**Escherichia coli Starvation-sensing protein RspB (rspB)**

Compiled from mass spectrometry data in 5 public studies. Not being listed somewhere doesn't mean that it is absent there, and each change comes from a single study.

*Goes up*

* Escherichia coli K-12 cells; editing-deficient IleRS vs wild-type IleRS, both with clpB deletion and no added amino acid: 11x (n=4)
* Escherichia coli K-12 cells; editing-deficient IleRS vs wild-type IleRS, both with clpB deletion and valine added: 13x (n=4)
* Escherichia coli K-12 cells; editing-deficient IleRS vs wild-type IleRS, both with clpB deletion and norvaline added: 16x (n=4)
* uropathogenic Escherichia coli CFT073 cells grown in MOPS glucose minimal medium; aerobic vs anaerobic growth, wild type: 1.5x (n=3)
* Escherichia coli ATCC 25922 grown to early stationary phase in Mueller-Hinton broth; nitroxoline-resistant mutant M1 vs wild type: 2.5x (n=4)
* engineered formatotrophic Escherichia coli K4 strains carrying the mevalonate pathway plasmid; evolved K4Me1 vs K4e parental strain, during mevalonate production: 20x (n=4)
* engineered formatotrophic Escherichia coli K4 strains carrying the mevalonate pathway plasmid; evolved K4Me2 vs K4e parental strain, during mevalonate production: 4.4x (n=4)

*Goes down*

* uropathogenic Escherichia coli CFT073 cells grown in MOPS glucose minimal medium; fur ryhB double deletion vs wild type, aerobic growth: 1.7x (n=3)
* Escherichia coli cells grown in M9 minimal medium; glucose plus casamino acids vs glucose only, strain LY177: quantified only in LY177 glucose (n=3)